== Effect of ZY19489 on metabolites of Plasmodium falciparum Dd2 infected red blood cells ==

Red blood cells infected with trophozoite-stage P. falciparum Dd2, a chloroquine-resistant strain with a mutant PfCRT transporter, were enriched magnetically. They were exposed for 2.5 hours to ten times the IC50 of ZY19489, an experimental antimalarial, and compared with untreated cells.

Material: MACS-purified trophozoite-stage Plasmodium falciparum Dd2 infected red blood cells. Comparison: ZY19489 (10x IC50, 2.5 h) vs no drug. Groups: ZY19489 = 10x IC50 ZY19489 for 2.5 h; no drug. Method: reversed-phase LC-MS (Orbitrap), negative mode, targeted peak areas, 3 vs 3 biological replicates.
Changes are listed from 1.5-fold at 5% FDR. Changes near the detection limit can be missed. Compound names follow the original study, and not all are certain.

Of 156 compounds compared, 1 was higher and 19 lower in “ZY19489” than in “no drug”.

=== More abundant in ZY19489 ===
- dUMP  3.2x, 3/3 agree

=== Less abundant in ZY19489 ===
- Ser-Asp-Leu  9.9x, 3/3 agree
- Asp-Leu-His  8.1x, 3/3 agree
- Pro-Val-Asn-Phe  7.4x, 3/3 agree
- Asp-Leu-Ser  6.8x, 3/3 agree
- His-Val-Asp-Asp  6.7x, 3/3 agree
- cGMP  6.3x, 3/3 agree
- Pro-Thr-Thr  6.1x, 3/3 agree
- Pro-Glu  5.5x, 3/3 agree
- Pro-Glu-Glu  5.3x, 3/3 agree
- Val-Asp-Pro-Val-Asn-Phe  5.2x, 3/3 agree
- Pro-Glu-Glu-Lys  4.9x, 3/3 agree
- N-Acetylornithine  4.5x, 3/3 agree
- Orotidine 5'-monophosphate  3.9x, 3/3 agree
- Pro-Asp  3.6x, 3/3 agree
- Ser-Asp  3.5x, 3/3 agree
- Val-Asp  3.2x, 3/3 agree
- Acetyllysine  2.6x, 3/3 agree
- Lysine  1.9x, 3/3 agree
- Alanine or Sarcosine  1.6x, 3/3 agree

Most decreases are short peptides such as Ser-Asp-Leu, Asp-Leu-His and Pro-Val-Asn-Phe, which are thought to come from hemoglobin digestion in the food vacuole. This suggests reduced hemoglobin breakdown. cGMP and orotidine 5'-monophosphate are also lower, while dUMP rises.